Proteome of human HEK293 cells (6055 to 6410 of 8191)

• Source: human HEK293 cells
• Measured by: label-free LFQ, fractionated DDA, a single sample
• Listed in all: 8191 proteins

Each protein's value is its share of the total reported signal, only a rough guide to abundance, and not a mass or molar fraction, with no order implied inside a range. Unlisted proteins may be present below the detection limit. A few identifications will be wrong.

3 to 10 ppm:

| gene | protein name |
| --- | --- |
| ABCA5 | Cholesterol transporter ABCA5 |
| ABCB8 | Mitochondrial potassium channel ATP-binding subunit |
| ACOX3 | Peroxisomal acyl-coenzyme A oxidase 3 |
| ADAT3 | Probable inactive tRNA-specific adenosine deaminase-like protein 3 |
| ADIPOR1 | Adiponectin receptor protein 1 |
| ADNP2 | Activity-dependent neuroprotector homeobox protein 2 |
| AFG1L | AFG1-like ATPase |
| AGA | N(4)-(beta-N-acetylglucosaminyl)-L-asparaginase |
| AGAP1 | Arf-GAP with GTPase, ANK repeat and PH domain-containing protein 1 |
| AGPAT1 | 1-acyl-sn-glycerol-3-phosphate acyltransferase alpha |
| AHCYL2 | Adenosylhomocysteinase 3 |
| AIFM2 | Ferroptosis suppressor protein 1 |
| AJUBA | LIM domain-containing protein ajuba |
| AKAP11 | A-kinase anchor protein 11 |
| ALKBH8 | tRNA (carboxymethyluridine(34)-5-O)-methyltransferase ALKBH8 |
| ANGEL2 | Protein angel homolog 2 |
| ANKRD26 | Ankyrin repeat domain-containing protein 26 |
| ANTXR1 | Anthrax toxin receptor 1 |
| AP4E1 | AP-4 complex subunit epsilon-1 |
| APOBEC3F | single-stranded DNA cytosine deaminase |
| ARHGAP19 | Rho GTPase-activating protein 19 |
| ARHGEF17 | Rho guanine nucleotide exchange factor 17 |
| ATG101 | Autophagy-related protein 101 |
| ATL1 | Atlastin-1 |
| ATP13A2 | Polyamine-transporting ATPase 13A2 |
| ATP7B | Copper-transporting ATPase 2 |
| B3GALT6 | Beta-1,3-galactosyltransferase 6 |
| B3KMG8 | cDNA FLJ10953 fis, clone PLACE1000380, highly similar to Zinc finger CCCH domain-containing protein 13 |
| B3KPS6 | Non-specific protein-tyrosine kinase |
| B3KQ18 | Alpha-1,3-mannosyl-glycoprotein 2-beta-N-acetylglucosaminyltransferase |
| B4DH07 | Presequence protease, mitochondrial |
| B4DZC6 | BBSome complex member BBS5 |
| B8XCX8 | EPC1/ASXL2b fusion protein |
| BARD1 | BRCA1-associated RING domain protein 1 |
| BBS7 | BBSome complex member BBS7 |
| BCL2L12 | Bcl-2-like protein 12 |
| BET1L | BET1-like protein |
| BLTP1 | Bridge-like lipid transfer protein family member 1 |
| BORCS8 | BLOC-1-related complex subunit 8 |
| BRD9 | Bromodomain-containing protein 9 |
| C19orf25 | UPF0449 protein C19orf25 |
| C1orf174 | UPF0688 protein C1orf174 |
| C7orf25 | UPF0415 protein C7orf25 |
| CA13 | Carbonic anhydrase 13 |
| CAMK1D | Calcium/calmodulin-dependent protein kinase type 1D |
| CANT1 | Soluble calcium-activated nucleotidase 1 |
| CASP8AP2 | CASP8-associated protein 2 |
| CBFA2T2 | Protein CBFA2T2 |
| CBX2 | Chromobox protein homolog 2 |
| CCDC174 | Coiled-coil domain-containing protein 174 |
| CCDC61 | Centrosomal protein CCDC61 |
| CCDC88C | Protein Daple |
| CCDC91 | Coiled-coil domain-containing protein 91 |
| CD55 | Complement decay-accelerating factor |
| CDC37L1 | Hsp90 co-chaperone Cdc37-like 1 |
| CDC6 | Cell division control protein 6 homolog |
| CENATAC | Centrosomal AT-AC splicing factor |
| CENPO | Centromere protein O |
| CEP164 | Centrosomal protein of 164 kDa |
| CEP83 | Centrosomal protein of 83 kDa |
| CHCHD10 | Coiled-coil-helix-coiled-coil-helix domain-containing protein 10, mitochondrial |
| CHN1 | N-chimaerin |
| CLEC16A | Protein CLEC16A |
| CLGN | Calmegin |
| CLMN | Calmin |
| CMTM3 | CKLF-like MARVEL transmembrane domain-containing protein 3 |
| CMTM6 | CKLF-like MARVEL transmembrane domain-containing protein 6 |
| CNRIP1 | CB1 cannabinoid receptor-interacting protein 1 |
| COL4A1 | Collagen alpha-1(IV) chain |
| COMMD3 | COMM domain-containing protein 3 |
| COMMD7 | COMM domain-containing protein 7 |
| CRTC3 | CREB-regulated transcription coactivator 3 |
| CSNK1G2 | Casein kinase I isoform gamma-2 |
| CTDSP1 | Carboxy-terminal domain RNA polymerase II polypeptide A small phosphatase 1 |
| CYBC1 | Cytochrome b-245 chaperone 1 |
| CYP20A1 | Cytochrome P450 20A1 |
| CYSTM1 | Cysteine-rich and transmembrane domain-containing protein 1 |
| DAB2 | Disabled homolog 2 |
| DCAF10 | DDB1- and CUL4-associated factor 10 |
| DENND4B | DENN domain-containing protein 4B |
| DENND5A | DENN domain-containing protein 5A |
| DENND6A | Protein DENND6A |
| DGKE | Diacylglycerol kinase epsilon |
| DHDDS | Dehydrodolichyl diphosphate synthase complex subunit DHDDS |
| DMTF1 | Cyclin-D-binding Myb-like transcription factor 1 |
| DOLPP1 | Dolichyldiphosphatase 1 |
| DPAGT1 | UDP-N-acetylglucosamine--dolichyl-phosphate N-acetylglucosaminephosphotransferase |
| DPH7 | Diphthine methyltransferase |
| DTX3L | E3 ubiquitin-protein ligase DTX3L |
| DXO | Decapping and exoribonuclease protein |
| E2F6 | Transcription factor E2F6 |
| EAF1 | ELL-associated factor 1 |
| EEPD1 | Endonuclease/exonuclease/phosphatase family domain-containing protein 1 |
| EFHD1 |  |
| EHD3 | EH domain-containing protein 3 |
| EI24 | Etoposide-induced protein 2.4 homolog |
| EMP3 | Epithelial membrane protein 3 |
| EOGT | EGF domain-specific O-linked N-acetylglucosamine transferase |
| EPC2 | Enhancer of polycomb homolog 2 |
| ERAP1 | Endoplasmic reticulum aminopeptidase 1 |
| ERC2 | ERC protein 2 |
| ESRRA | Steroid hormone receptor ERR1 |
| EVL | Ena/VASP-like protein |
| FAAP100 | Fanconi anemia core complex-associated protein 100 |
| FAM168A | Protein FAM168A |
| FAM76B | Protein FAM76B |
| FASTKD3 | FAST kinase domain-containing protein 3, mitochondrial |
| FBXL12 | F-box/LRR-repeat protein 12 |
| FCSK | L-fucose kinase |
| FEM1A | Protein fem-1 homolog A |
| FEZ2 | Fasciculation and elongation protein zeta-2 |
| FGD1 | FYVE, RhoGEF and PH domain-containing protein 1 |
| FGD4 | FYVE, RhoGEF and PH domain-containing protein 4 |
| FHIP1B | FHF complex subunit HOOK-interacting protein 1B |
| FKRP | Ribitol 5-phosphate transferase FKRP |
| FMNL3 | Formin-like protein 3 |
| FNDC3B | Fibronectin type III domain-containing protein 3B |
| FOXP1 | Forkhead box P1 |
| FPGS | Folylpolyglutamate synthase, mitochondrial |
| FRMD8 | FERM domain-containing protein 8 |
| GLB1L2 | Beta-galactosidase-1-like protein 2 |
| GLI2 | Zinc finger protein GLI2 |
| GLMP | Glycosylated lysosomal membrane protein |
| GNPDA2 | Glucosamine-6-phosphate deaminase 2 |
| GON4L | GON-4-like protein |
| GOSR2 | Golgi SNAP receptor complex member 2 |
| GPBP1L1 | Vasculin-like protein 1 |
| GYG2 | Glycogenin-2 |
| GZF1 | GDNF-inducible zinc finger protein 1 |
| H7C0S8 | Argininosuccinate lyase |
| HECW2 | E3 ubiquitin-protein ligase HECW2 |
| HIGD2A | HIG1 domain family member 2A, mitochondrial |
| IFFO1 | Non-homologous end joining factor IFFO1 |
| IFT20 | Intraflagellar transport protein 20 homolog |
| IFT52 | Intraflagellar transport protein 52 homolog |
| IMPA2 | Inositol monophosphatase 2 |
| ING3 | Inhibitor of growth protein 3 |
| INO80C | INO80 complex subunit C |
| INTS8 | Integrator complex subunit 8 |
| IPMK | Inositol polyphosphate multikinase |
| ISL2 | Insulin gene enhancer protein ISL-2 |
| ITGA1 | Integrin alpha-1 |
| ITGB5 | Integrin beta-5 |
| ITM2B | Integral membrane protein 2B |
| ITPKC | Inositol-trisphosphate 3-kinase C |
| ITPRIP | Inositol 1,4,5-trisphosphate receptor-interacting protein |
| KATNAL1 | Katanin p60 ATPase-containing subunit A-like 1 |
| KBTBD4 | Kelch repeat and BTB domain-containing protein 4 |
| KDM8 | Bifunctional peptidase and arginyl-hydroxylase JMJD5 |
| KHNYN | Protein KHNYN |
| KIF1A | Kinesin-like protein KIF1A |
| KLF12 | Krueppel-like factor 12 |
| KLF3 | Krueppel-like factor 3 |
| KLHDC3 | Kelch domain-containing protein 3 |
| KLHL22 | Kelch-like protein 22 |
| KLHL7 | Kelch-like protein 7 |
| KRT73 | Keratin, type II cytoskeletal 73 |
| LCMT2 | tRNA wybutosine-synthesizing protein 4 |
| LDLRAP1 | Low density lipoprotein receptor adapter protein 1 |
| LIN52 | Protein lin-52 homolog |
| LONP2 | Lon protease homolog 2, peroxisomal |
| LPIN1 | Phosphatidate phosphatase LPIN1 |
| MAB21L4 | Protein mab-21-like 4 |
| MACO1 | Macoilin |
| MAD2L1BP | MAD2L1-binding protein |
| MAP3K21 | Mitogen-activated protein kinase kinase kinase 21 |
| MAP3K5 | Mitogen-activated protein kinase kinase kinase 5 |
| MAP3K6 | Mitogen-activated protein kinase kinase kinase 6 |
| MARCHF6 | E3 ubiquitin-protein ligase MARCHF6 |
| MARF1 | Meiosis regulator and mRNA stability factor 1 |
| MASTL | Serine/threonine-protein kinase greatwall |
| MBNL2 | Muscleblind-like protein 2 |
| MBP | Myelin basic protein |
| MCRIP2 | MAPK regulated corepressor interacting protein 2 |
| MCUB | Calcium uniporter regulatory subunit MCUb, mitochondrial |
| METAP1D | Methionine aminopeptidase 1D, mitochondrial |
| METTL17 | Ribosome assembly protein METTL17, mitochondrial |
| METTL8 | tRNA N(3)-cytidine methyltransferase METTL8, mitochondrial |
| MEX3C | RNA-binding E3 ubiquitin-protein ligase MEX3C |
| MIER3 | Mesoderm induction early response protein 3 |
| MND1 | Meiotic nuclear division protein 1 homolog |
| MON1B | Vacuolar fusion protein MON1 homolog B |
| MTG2 | Mitochondrial ribosome-associated GTPase 2 |
| MUC16 | Mucin-16 |
| MYC | Myc proto-oncogene protein |
| MYD88 | Myeloid differentiation primary response protein MyD88 |
| MYO10 | Unconventional myosin-X |
| NAGLU | Alpha-N-acetylglucosaminidase |
| NARF | Nuclear prelamin A recognition factor |
| NAT1 | Arylamine N-acetyltransferase 1 |
| NAT14 | Probable N-acetyltransferase 14 |
| NAV1 | Neuron navigator 1 |
| NBEAL1 | Neurobeachin-like protein 1 |
| NCBP2AS2 | Protein NCBP2AS2 |
| NDUFAF6 | NADH dehydrogenase (ubiquinone) complex I, assembly factor 6 |
| NEK3 | Serine/threonine-protein kinase Nek3 |
| NKX2-4 | Homeobox protein Nkx-2.4 |
| NME4 | Nucleoside diphosphate kinase, mitochondrial |
| NOTCH3 | Neurogenic locus notch homolog protein 3 |
| NPR1 | Atrial natriuretic peptide receptor 1 |
| NR2C1 | Nuclear receptor subfamily 2 group C member 1 |
| NR2F1 | COUP transcription factor 1 |
| NR2F6 | Nuclear receptor subfamily 2 group F member 6 |
| NUDT8 | Mitochondrial coenzyme A diphosphatase NUDT8 |
| OBI1 | ORC ubiquitin ligase 1 |
| OGFOD3 | 2-oxoglutarate and iron-dependent oxygenase domain-containing protein 3 |
| ORMDL3 | ORM1-like protein 3 |
| PARL | Presenilin-associated rhomboid-like protein, mitochondrial |
| PARS2 | Probable proline--tRNA ligase, mitochondrial |
| PCGF1 | Polycomb group RING finger protein 1 |
| PHACTR2 | Phosphatase and actin regulator 2 |
| PHF12 | PHD finger protein 12 |
| PI4K2B | Phosphatidylinositol 4-kinase type 2-beta |
| PICK1 | PRKCA-binding protein |
| PIGG | GPI ethanolamine phosphate transferase 2, catalytic subunit |
| PIMREG | Protein PIMREG |
| PITX1 | Pituitary homeobox 1 |
| PLA2G6 | 85/88 kDa calcium-independent phospholipase A2 |
| PLEKHA1 | Pleckstrin homology domain-containing family A member 1 |
| PLEKHF2 | Pleckstrin homology domain-containing family F member 2 |
| PLPP3 | Phospholipid phosphatase 3 |
| PNPLA4 | Patatin-like phospholipase domain-containing protein 4 |
| POLR3K | DNA-directed RNA polymerase III subunit RPC10 |
| POM121 | Nuclear envelope pore membrane protein POM 121 |
| PPP1R18 | Phostensin |
| PRDM15 | PR domain zinc finger protein 15 |
| PRNP | Major prion protein |
| PTS | 6-pyruvoyl tetrahydrobiopterin synthase |
| PXMP2 | Peroxisomal membrane protein 2 |
| Q6ZT73 | cDNA FLJ44903 fis, clone BRAMY3005184, highly similar to Mus musculus ankyrin 3, epithelial (Ank3) |
| RAB11A | Ras-related protein Rab-11A |
| RAB22A | Ras-related protein Rab-22A |
| RAB27A | Ras-related protein Rab-27A |
| RAB28 | Ras-related protein Rab-28 |
| RAD54B | DNA repair and recombination protein RAD54B |
| RADIL | Ras-associating and dilute domain-containing protein |
| RAF1 | RAF proto-oncogene serine/threonine-protein kinase |
| RALGAPA2 | Ral GTPase-activating protein subunit alpha-2 |
| RASSF7 | Ras association domain-containing protein 7 |
| RASSF8 | Ras association domain-containing protein 8 |
| RCOR3 | REST corepressor 3 |
| RFX7 | DNA-binding protein RFX7 |
| RFXANK | DNA-binding protein RFXANK |
| RGPD5 | RANBP2-like and GRIP domain-containing protein 5/6 |
| RHBDD3 | Rhomboid domain-containing protein 3 |
| RIC8B | Chaperone Ric-8B |
| RMI2 | RecQ-mediated genome instability protein 2 |
| RNASEH1 | Ribonuclease H1 |
| RNF121 | E3 ubiquitin ligase RNF121 |
| RNF168 | E3 ubiquitin-protein ligase RNF168 |
| RNF170 | E3 ubiquitin-protein ligase RNF170 |
| ROGDI | Protein rogdi homolog |
| RPGRIP1L | Protein fantom |
| RPP21 | Ribonuclease P protein subunit p21 |
| RUSF1 | RUS family member 1 |
| RYBP | RING1 and YY1-binding protein |
| SAMD4A | Protein Smaug homolog 1 |
| SAPCD2 | Suppressor APC domain-containing protein 2 |
| SBF2 | Myotubularin-related protein 13 |
| SCAI | Protein SCAI |
| SCARF2 | Scavenger receptor class F member 2 |
| SCMH1 | Polycomb protein SCMH1 |
| SDCCAG8 | Serologically defined colon cancer antigen 8 |
| SEC22A | Vesicle-trafficking protein SEC22a |
| SELENOK | Selenoprotein K |
| SELENOS | Selenoprotein S |
| SELENOT | Thioredoxin reductase-like selenoprotein T |
| SETD1B | Histone-lysine N-methyltransferase SETD1B |
| SETMAR | Histone-lysine N-methyltransferase SETMAR |
| SH3BP4 | SH3 domain-binding protein 4 |
| SH3BP5L | SH3 domain-binding protein 5-like |
| SH3GL3 | Endophilin-A3 |
| SHARPIN | Sharpin |
| SIK2 | Serine/threonine-protein kinase SIK2 |
| SIX4 | Homeobox protein SIX4 |
| SLC25A21 | Mitochondrial 2-oxodicarboxylate carrier |
| SLC27A1 | Long-chain fatty acid transport protein 1 |
| SLC35A3/MFSD14A | UDP-N-acetylglucosamine transporter |
| SLC37A1 | Glucose-6-phosphate exchanger SLC37A1 |
| SLC38A10 | Solute carrier family 38 member 10 |
| SLC5A3 | Sodium/myo-inositol cotransporter |
| SLC7A11 | Cystine/glutamate transporter |
| SLC9A1 | Sodium/hydrogen exchanger 1 |
| SLC9A6 | Sodium/hydrogen exchanger |
| SLFN5 | Schlafen family member 5 |
| SMPDL3A | Cyclic GMP-AMP phosphodiesterase SMPDL3A |
| SMPDL3B | Acid sphingomyelinase-like phosphodiesterase 3b |
| SMURF2 | E3 ubiquitin-protein ligase SMURF2 |
| SNAPC1 | snRNA-activating protein complex subunit 1 |
| SNX19 | Sorting nexin-19 |
| SRSF8 | Serine/arginine-rich splicing factor 8 |
| SSBP3 | Single-stranded DNA-binding protein 3 |
| SSH2 | Protein phosphatase Slingshot homolog 2 |
| STARD3NL | STARD3 N-terminal-like protein |
| STING1 | Stimulator of interferon genes protein |
| SUV39H2 | Histone-lysine N-methyltransferase SUV39H2 |
| SV2A | Synaptic vesicle glycoprotein 2A |
| TADA2A | Transcriptional adapter 2-alpha |
| TAF12 | Transcription initiation factor TFIID subunit 12 |
| TAPBP | Tapasin |
| TAPT1 | Transmembrane anterior posterior transformation protein 1 homolog |
| TBC1D22B | TBC1 domain family member 22B |
| TCIRG1 | V-type proton ATPase 116 kDa subunit a 3 |
| TEAD4 | Transcriptional enhancer factor TEF-3 |
| TECPR1 | Tectonin beta-propeller repeat-containing protein 1 |
| TEDC1 | Tubulin epsilon and delta complex protein 1 |
| TFPT | TCF3 fusion partner |
| TMEM177 | Transmembrane protein 177 |
| TMEM222 | Transmembrane protein 222 |
| TMEM230 | Transmembrane protein 230 |
| TMEM256 | Transmembrane protein 256 |
| TMOD2 | Tropomodulin-2 |
| TRAPPC10 | Trafficking protein particle complex subunit 10 |
| TRAPPC2L | Trafficking protein particle complex subunit 2-like protein |
| TRIM3 | Tripartite motif-containing protein 3 |
| TRIM41 | E3 ubiquitin-protein ligase TRIM41 |
| TRIM44 | Tripartite motif-containing protein 44 |
| TRIM5 | Tripartite motif-containing protein 5 |
| TRMT61B | tRNA (adenine(58)-N(1))-methyltransferase, mitochondrial |
| TSR3 | 18S rRNA aminocarboxypropyltransferase |
| TTC39C | Tetratricopeptide repeat protein 39C |
| TTYH3 | Protein tweety homolog 3 |
| UBALD1 | UBA-like domain-containing protein 1 |
| UBE2E3 | Ubiquitin-conjugating enzyme E2 E3 |
| UBN1 | Ubinuclein-1 |
| UCK1 | Uridine-cytidine kinase 1 |
| UNC119 | Protein unc-119 homolog A |
| USP20 | Ubiquitin carboxyl-terminal hydrolase 20 |
| USP37 | Ubiquitin carboxyl-terminal hydrolase 37 |
| UVRAG | UV radiation resistance-associated gene protein |
| UXS1 | UDP-glucuronic acid decarboxylase 1 |
| VPS13B | Intermembrane lipid transfer protein VPS13B |
| WASHC2C | WASH complex subunit 2C |
| WDR37 | WD repeat-containing protein 37 |
| WDR45B | WD repeat domain phosphoinositide-interacting protein 3 |
| WFS1 | Wolframin |
| YAE1 | Protein YAE1 homolog |
| ZBED1 | E3 SUMO-protein ligase ZBED1 |
| ZBTB14 | Zinc finger and BTB domain-containing protein 14 |
| ZCCHC10 | Zinc finger CCHC domain-containing protein 10 |
| ZCRB1 | Zinc finger CCHC-type and RNA-binding motif-containing protein 1 |
| ZDHHC13 | Palmitoyltransferase ZDHHC13 |
| ZDHHC17 | Palmitoyltransferase ZDHHC17 |
| ZER1 | Protein zer-1 homolog |
| ZFAND5 | AN1-type zinc finger protein 5 |
| ZHX3 | Zinc fingers and homeoboxes protein 3 |
| ZMIZ2 | Zinc finger MIZ domain-containing protein 2 |
| ZMYND11 | Zinc finger MYND domain-containing protein 11 |
| ZNF22 | Zinc finger protein 22 |
| ZNF444 | Zinc finger protein 444 |
| ZNF618 | Zinc finger protein 618 |
| ZNF646 | Zinc finger protein 646 |
| ZNF664 | Zinc finger protein 664 |
| ZNHIT3 | Zinc finger HIT domain-containing protein 3 |
| ZNRF2 | E3 ubiquitin-protein ligase ZNRF2 |
| ZRSR2/ZRSR2P1 | U2 small nuclear ribonucleoprotein auxiliary factor 35 kDa subunit-related protein 2 |